**DKC1 (DKC1 protein) in Bos taurus**

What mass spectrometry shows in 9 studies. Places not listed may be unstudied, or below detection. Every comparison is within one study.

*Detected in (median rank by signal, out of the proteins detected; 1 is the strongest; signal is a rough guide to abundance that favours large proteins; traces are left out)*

anterior pituitary	no. 980 of 3800 (1 study)
testis	no. 1300 of 4400 (1 study)
granulosa cells	no. 1300 of 4100 (1 study)
myoblasts	no. 1500 of 4800 (1 study)
MDBK cells (Bos taurus with Caprine alphaherpesvirus 1)	no. 1200 of 3100 (1 study)
MDBK cells	no. 1300 of 3100 (1 study)
rumen epithelium	no. 1500 of 3000 (1 study)
cumulus cells	no. 1300 of 2100 (1 study)
blastocyst	no. 1400 of 2300 (1 study)
arcuate nucleus	no. 2000 of 4300 (1 study)